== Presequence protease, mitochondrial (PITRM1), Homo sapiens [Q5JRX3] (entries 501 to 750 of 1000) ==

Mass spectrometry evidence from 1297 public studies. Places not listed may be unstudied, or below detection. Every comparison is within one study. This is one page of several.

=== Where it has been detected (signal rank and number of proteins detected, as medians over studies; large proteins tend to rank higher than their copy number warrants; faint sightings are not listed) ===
• SW48 cells  no. 1300 of 3400 (1 study)
• MOLM-13 cells  no. 1700 of 5800 (3 studies, 1000 to 2500)
• MelJuSo cells  no. 1600 of 5000 (2 studies, 970 to 2300)
• CD4+ CAR-T cells  no. 1600 of 5100 (1 study)
• NCI-H1568 cells  no. 1900 of 7200 (1 study)
• diffuse intrinsic pontine glioma cells  no. 1200 of 2600 (1 study)
• 143B cells  no. 1500 of 4500 (1 study)
• HMEC-1 cells  no. 1300 of 3300 (1 study)
• astrocytes  no. 1500 of 4000 (3 studies, 290 to 2500)
• stem cell-derived islets  no. 1600 of 4700 (1 study)
• HepaRG cells  no. 1100 of 2200 (3 studies, 680 to 1100)
• iPSC-derived neurons  no. 1900 of 6800 (6 studies, 1300 to 2300)
• skull bone marrow  no. 1500 of 4300 (1 study)
• oral squamous cell carcinoma  no. 1600 of 4600 (1 study)
• OMM2.3 cells  no. 1300 of 3300 (1 study)
• iPSC-derived cardiac cells  no. 1900 of 6800 (1 study)
• OPM-2 cells  no. 2100 of 8100 (1 study)
• KM12 cells  no. 1700 of 5500 (2 studies, 700 to 2800)
• THP-1 cells  no. 1600 of 4800 (16 studies, middle half 1400 to 2100)
• TIG-3 cells  no. 1900 of 6700 (1 study)
• Mono-Mac-6 cells  no. 1800 of 6000 (1 study)
• CD34+ bone marrow cells  no. 1500 of 4100 (1 study)
• BJ fibroblasts  no. 1200 of 2500 (1 study)
• cytotrophoblast progenitor cells  no. 1300 of 2900 (1 study)
• pancreatic islets  no. 1600 of 4700 (3 studies, 540 to 2100)
• macrophages  no. 1400 of 3600 (2 studies, 1300 to 1600)
• SK-N-BE(2) cells (Homo sapiens with Human alphaherpesvirus 3)  no. 1800 of 5600 (1 study)
• Caki-1 cells  no. 1300 of 2800 (2 studies, 1100 to 1500)
• PANC-1 and stellate cell co-culture  no. 1100 of 2200 (1 study)
• skeletal muscle fibers  no. 1200 of 2400 (3 studies, 1100 to 1700)
• CD3+ T cells  no. 1400 of 3100 (1 study)
• ABC-1 cells  no. 1400 of 3300 (1 study)
• THP-1 cells (Homo sapiens with Mycobacterium marinum)  no. 1300 of 3100 (1 study)
• MNT-1 cells  no. 1800 of 5800 (2 studies, 1000 to 2700)
• adipose-derived stem cells  no. 1300 of 3100 (1 study)
• thyroid gland  no. 1600 of 4100 (2 studies, 1100 to 2000)
• Purkinje cells  no. 1400 of 3400 (1 study)
• HMC3 cells  no. 2200 of 8100 (2 studies, 2000 to 2400)
• monocyte-derived dendritic cells  no. 1100 of 2100 (1 study)
• vertebra bone marrow  no. 1800 of 5400 (1 study)
• MFM223 and MDA-MB-231 cells  no. 2000 of 6900 (1 study)
• monocytes (Homo sapiens with Zika virus)  no. 1300 of 2800 (1 study)
• skeletal muscle  no. 1200 of 2300 (12 studies, middle half 1000 to 1400)
• SIG-M5 cells  no. 1900 of 5800 (1 study)
• microglia  no. 2100 of 7200 (1 study)
• 22Rv1 cells  no. 1800 of 5100 (9 studies, middle half 1300 to 2100)
• CFPAC-1 cells  no. 1200 of 2200 (2 studies, 1100 to 1200)
• cerebral organoids  no. 2000 of 6500 (6 studies, 1400 to 3200)
• MM6 cells  no. 1900 of 5900 (1 study)
• MV4-11 cells  no. 2000 of 6700 (5 studies, 1200 to 3500)
• OVSAHO cells  no. 1800 of 5000 (1 study)
• SCC-25 cells  no. 1400 of 3300 (1 study)
• nasal epithelium ALI culture  no. 1600 of 4300 (1 study)
• placenta  no. 1000 of 1600 (1 study)
• cerebellum  no. 1500 of 3500 (4 studies, 1400 to 2100)
• HFE cells  no. 1000 of 1700 (1 study)
• H460 cells  no. 1700 of 4800 (2 studies, 1700 to 1800)
• lung  no. 1700 of 4700 (7 studies, 870 to 2600)
• LS174T cells  no. 1700 of 4700 (2 studies, 1200 to 2300)
• epidermis  no. 1100 of 1900 (1 study)
• Huh7 xenograft tumor (Homo sapiens with Mus musculus)  no. 1700 of 4400 (1 study)
• 2102Ep cells  no. 1400 of 3200 (1 study)
• myoblasts  no. 1300 of 2700 (2 studies, 920 to 1700)
• liver metastasis  no. 2100 of 7000 (1 study)
• medulloblastoma  no. 2200 of 7700 (2 studies, 1600 to 2900)
• iPSC-derived cardioids  no. 1700 of 4600 (1 study)
• A1847 cells  no. 1700 of 4400 (1 study)
• HepG2 cells  no. 2000 of 5800 (21 studies, middle half 1400 to 2500)
• LN-229 cells  no. 1400 of 2900 (1 study)
• type 2 skeletal muscle fibers  no. 1100 of 1900 (1 study)
• monocyte-derived mature dendritic cells  no. 1600 of 3900 (1 study)
• HSC-6 cells  no. 1500 of 3200 (1 study)
• PLB-985 cells  no. 2000 of 5900 (1 study)
• LX-2 cells  no. 2200 of 7300 (2 studies, 1400 to 3000)
• brain  no. 1800 of 5100 (3 studies, 1400 to 3000)
• neuroepithelial stem cells  no. 1500 of 3200 (1 study)
• HPAF-II cells  no. 1300 of 2700 (3 studies, 1300 to 1800)
• nasal epithelium ALI culture (Homo sapiens with Severe acute respiratory syndrome coronavirus 2)  no. 1700 of 4300 (1 study)
• HCC1937 cells  no. 1700 of 4100 (1 study)
• Ewing sarcoma cells  no. 2200 of 7300 (1 study)
• LGG275 astrocytoma cells  no. 1900 of 5300 (1 study)
• neurons  no. 2000 of 5800 (1 study)
• K562 cells  no. 2000 of 6100 (21 studies, middle half 1500 to 2400)
• T cells  no. 1700 of 4200 (6 studies, 970 to 2100)
• SK-N-BE(2) cells  no. 2100 of 6600 (2 studies, 1600 to 2600)
• pelvis  no. 1900 of 5400 (1 study)
• SUP-T1 cells  no. 1500 of 3100 (1 study)
• OE19 cells  no. 1500 of 3200 (1 study)
• perirhinal cortex  no. 1900 of 4900 (1 study)
• colorectal adenoma  no. 1900 of 5200 (2 studies, 1500 to 2300)
• exocrine pancreas  no. 2000 of 5800 (2 studies, 1500 to 2600)
• HMy2.C1R cells  no. 2300 of 7700 (1 study)
• MOLT-16 cells  no. 1600 of 3400 (1 study)
• HSB-2 cells  no. 1500 of 3300 (1 study)
• H1792 cells  no. 1400 of 2900 (1 study)
• kidney tubules  no. 1900 of 5000 (1 study)
• intestinal organoid monolayers (Homo sapiens with microbial community)  no. 2200 of 6300 (1 study)
• ACH-3P cells  no. 1400 of 2600 (1 study)
• COR-L24 cells  no. 2500 of 8500 (1 study)
• tonsil  no. 1900 of 5000 (1 study)
• UMRC-2 cells  no. 1300 of 2400 (1 study)
• epidermal keratinocytes  no. 1600 of 3400 (2 studies, 650 to 2500)
• thymus  no. 1500 of 3100 (1 study)
• SU-DIPGXIII cells  no. 1400 of 2600 (1 study)
• SW620 cells  no. 2300 of 6800 (3 studies, 2000 to 3900)
• femoral artery  no. 1700 of 3600 (1 study)
• LOUCY cells  no. 1700 of 3600 (1 study)
• LP-1 cells  no. 2500 of 8100 (1 study)
• Hs 766T cells  no. 1400 of 2400 (2 studies, 1300 to 1400)
• patient-derived glioblastoma cells  no. 1800 of 4100 (1 study)
• exocrine pancreas parenchyma  no. 1400 of 2500 (1 study)
• double-positive cells  no. 2100 of 5800 (1 study)
• ReN-derived astrocytes  no. 1300 of 2300 (1 study)
• entorhinal cortex  no. 1900 of 4800 (1 study)
• KARPAS-45 cells  no. 1600 of 3400 (1 study)
• skin mast cells  no. 1500 of 2900 (1 study)
• U2OS cells  no. 2300 of 6500 (14 studies, middle half 1800 to 2700)
• H1299 cells  no. 2400 of 7300 (3 studies, 1100 to 2600)
• BE(2)-C cells  no. 2100 of 5400 (2 studies, 2000 to 2100)
• LPS141 cells  no. 2300 of 6600 (1 study)
• BLM cells  no. 2500 of 7700 (1 study)
• KCNR cells  no. 2600 of 8700 (1 study)
• induced pluripotent stem cells  no. 2500 of 7500 (16 studies, middle half 1700 to 3100)
• esophageal epithelium  no. 1400 of 2500 (1 study)
• lung adenocarcinoma cells  no. 2400 of 7100 (2 studies, 2000 to 2800)
• temporal cortex  no. 2000 of 4800 (2 studies, 1900 to 2000)
• pluripotent stem cell-derived neurons  no. 1800 of 4100 (1 study)
• hepatic progenitor cells  no. 1700 of 3400 (1 study)
• cardiac fibroblasts  no. 1600 of 3200 (2 studies, 1000 to 2200)
• DLD-1 cells  no. 1900 of 4200 (8 studies, middle half 1600 to 2000)
• CD8+ CAR-T cells  no. 2300 of 6400 (1 study)
• MKL-1 cells (Homo sapiens with Merkel cell polyomavirus)  no. 1800 of 3900 (1 study)
• bone marrow reticulocytes  no. 1200 of 1700 (1 study)
• H1975 cells  no. 1600 of 3000 (1 study)
• PL-21 cells  no. 2200 of 5700 (1 study)
• mitral valve  no. 1600 of 3000 (1 study)
• skin  no. 2000 of 4700 (5 studies, 1200 to 2700)
• SUIT-2.028 cells  no. 1200 of 1700 (1 study)
• monocyte-derived mature dendritic cells (Homo sapiens with Human alphaherpesvirus 2)  no. 1800 of 3900 (1 study)
• substantia nigra  no. 2100 of 5000 (2 studies, 1400 to 2700)
• myoblasts (Homo sapiens with Zika virus)  no. 1700 of 3300 (1 study)
• ES-2 cells  no. 2000 of 4800 (1 study)
• SK-MEL-2 cells  no. 2400 of 6600 (1 study)
• HL-60 cells  no. 2200 of 5500 (4 studies, 880 to 3600)
• brainstem organoids  no. 1600 of 3000 (1 study)
• RT-112 cells  no. 1500 of 2600 (1 study)
• medulla oblongata  no. 1600 of 2900 (1 study)
• type 1 skeletal muscle fibers  no. 1300 of 1900 (1 study)
• cardiac organoids  no. 2100 of 5200 (2 studies, 1900 to 2400)
• carotid atherosclerotic plaque  no. 2000 of 4400 (1 study)
• Mast97 cells  no. 2800 of 8700 (1 study)
• CHP-212 cells  no. 1300 of 1900 (1 study)
• motor cortex  no. 1700 of 3000 (1 study)
• adipose tissue mast cells  no. 1600 of 3000 (1 study)
• neutrophils  no. 1900 of 3900 (2 studies, 680 to 3100)
• head and neck squamous cell carcinoma tumor  no. 2900 of 9200 (1 study)
• mature monocyte-derived dendritic cells (Homo sapiens with human herpesvirus 2)  no. 1900 of 3800 (1 study)
• Flp-In 293 cells  no. 2600 of 7700 (1 study)
• NB4 cells  no. 2100 of 4900 (2 studies, 1800 to 2500)
• hESC-derived organoids  no. 2600 of 7200 (1 study)
• honeycomb cyst airway  no. 1800 of 3500 (1 study)
• H4 neuroglioma cells  no. 1800 of 3500 (1 study)
• NCI-H1650 cells  no. 1800 of 3300 (1 study)
• differentiated neurons  no. 1700 of 3200 (1 study)
• HD-MB03 cells  no. 2000 of 4300 (2 studies, 1900 to 2100)
• glioblastoma tumor  no. 1700 of 3100 (1 study)
• HPB-ALL cells  no. 1800 of 3200 (1 study)
• MAST109 cells  no. 2900 of 8700 (1 study)
• bile duct  no. 2100 of 4600 (1 study)
• SK-MEL-147 cells  no. 2800 of 8000 (1 study)
• bronchoalveolar lavage fluid  no. 2100 of 4600 (1 study)
• SW480 cells  no. 2600 of 6900 (7 studies, 630 to 4600)
• vertebra  no. 2400 of 5700 (1 study)
• jejunal enteroids  no. 2600 of 6700 (1 study)
• paraganglioma  no. 1800 of 3500 (1 study)
• occipital cortex  no. 1900 of 3800 (1 study)
• CD8+ T cell clones  no. 1700 of 2800 (1 study)
• colon cancer cells  no. 2500 of 6100 (1 study)
• CaOV3 cells  no. 2200 of 5000 (1 study)
• monocytes  no. 1800 of 3400 (2 studies, 1600 to 2100)
• rectal cancer  no. 2000 of 4000 (1 study)
• prostate  no. 1600 of 2500 (3 studies, 1300 to 1900)
• medulloblastoma tumor  no. 2900 of 8300 (1 study)
• SH-SY5Y cells  no. 2800 of 7500 (11 studies, middle half 1700 to 3100)
• MKN45 cells  no. 1600 of 2400 (1 study)
• pluripotent stem cells  no. 2400 of 5600 (1 study)
• Burkitt lymphoma tumor  no. 2300 of 4900 (1 study)
• cardiac microtissue  no. 1900 of 3300 (1 study)
• brain organoids (Homo sapiens with Oropouche virus)  no. 2400 of 5200 (1 study)
• cortical plate  no. 1700 of 2600 (1 study)
• HEL cells  no. 2400 of 5500 (1 study)
• intestine  no. 1700 of 2600 (1 study)
• epithelium overlying fibroblastic foci  no. 1700 of 2500 (1 study)
• imBMEP-A cells  no. 2000 of 3500 (1 study)
• soleus muscle  no. 2300 of 4700 (2 studies, 1200 to 3300)
• SEM cells  no. 3000 of 8100 (1 study)
• blood neutrophils  no. 1800 of 3100 (3 studies, 1100 to 2800)
• intrahepatic cholangiocarcinoma cell lines  no. 1700 of 2700 (1 study)
• melanoma  no. 2800 of 7300 (3 studies, 400 to 3100)
• ileum  no. 2000 of 3500 (1 study)
• skull  no. 2400 of 5100 (1 study)
• EGI-1 cells  no. 2500 of 5800 (1 study)
• iPSC-derived podocytes  no. 2000 of 3400 (1 study)
• H9 embryonic stem cells  no. 2300 of 4600 (1 study)
• trophectoderm-like cells  no. 3100 of 8600 (1 study)
• stem cell-derived cerebral organoids  no. 2500 of 5600 (1 study)
• pancreatic ductal adenocarcinoma xenograft (Homo sapiens with Mus musculus)  no. 1800 of 2800 (1 study)
• neural progenitor cells  no. 2900 of 7300 (3 studies, 2400 to 4700)
• colon submucosa/wall  no. 1900 of 3000 (1 study)
• ERα-CALUX cells  no. 2300 of 4700 (1 study)
• HGEK-16 gingival keratinocytes (Homo sapiens with Aggregatibacter actinomycetemcomitans)  no. 2000 of 3300 (1 study)
• CD8+ T cells  no. 1800 of 2900 (1 study)
• low-grade serous ovarian cancer cells  no. 2000 of 3400 (1 study)
• jejunal enterocytes  no. 2700 of 6200 (1 study)
• platelets  no. 2000 of 3500 (4 studies, 1600 to 2500)
• IMR-32 cells  no. 2000 of 3200 (1 study)
• H226 cells  no. 2000 of 3100 (1 study)
• PeTa cells  no. 2100 of 3700 (1 study)
• CCRF-CEM cells  no. 2100 of 3600 (1 study)
• neural stem cells  no. 3300 of 8400 (2 studies, 2900 to 3600)
• mature monocyte-derived dendritic cells (Homo sapiens with human herpesvirus 1)  no. 2200 of 3800 (1 study)
• HGEK-16 gingival keratinocytes (Homo sapiens with Aggregatibacter aphrophilus)  no. 2100 of 3300 (1 study)
• Patu-T cells  no. 1900 of 2800 (1 study)
• HCT-15 cells  no. 2800 of 5900 (2 studies, 2300 to 3300)
• low-density neutrophils  no. 2100 of 3200 (1 study)
• urinary bladder  no. 2500 of 4600 (1 study)
• QH cells  no. 2200 of 3500 (1 study)
• anterior lens capsule  no. 2700 of 5500 (1 study)
• stratum corneum  no. 2200 of 3500 (1 study)
• aortic valve  no. 2300 of 3800 (1 study)
• HGEK-16 gingival keratinocytes (Homo sapiens with Aggregatibacter aphrophilus with Aggregatibacter actinomycetemcomitans)  no. 2200 of 3300 (1 study)
• RCC4 cells  no. 3000 of 6300 (1 study)
• placental villi  no. 2200 of 3200 (1 study)
• placental villi (Homo sapiens with Zika virus)  no. 2200 of 3200 (1 study)
• high-grade glioma  no. 2600 of 4600 (1 study)
• telencephalic organoids  no. 3000 of 5900 (1 study)
• P12-ICHIKAWA cells  no. 2200 of 3300 (1 study)
• intracellular in epithelial cells (Pseudomonas aeruginosa with Homo sapiens)  no. 2500 of 4200 (1 study)
• BeWo b30 cells  no. 2500 of 4000 (1 study)
• IGROV1 cells  no. 2800 of 5200 (1 study)
• A2780 cells  no. 3400 of 7300 (3 studies, 3200 to 3800)
• iPSC-derived midbrain dopaminergic neurons  no. 3300 of 6800 (2 studies, 2500 to 4100)
• LUHMES cells  no. 2800 of 4700 (2 studies, 1800 to 3700)
• RH36 cells  no. 2600 of 4300 (1 study)
• iPS cells  no. 2700 of 4300 (3 studies, 2200 to 2800)
• SW480 and SW620 cells  no. 2500 of 3700 (1 study)
• RD cells  no. 3600 of 7700 (2 studies, 3000 to 4100)
• SK-N-BE(2)-C cells  no. 2900 of 4700 (1 study)
• dentate gyrus  no. 3000 of 4900 (1 study)
• HFF cells infected with parasites (Toxoplasma gondii with Homo sapiens)  no. 2700 of 4000 (1 study)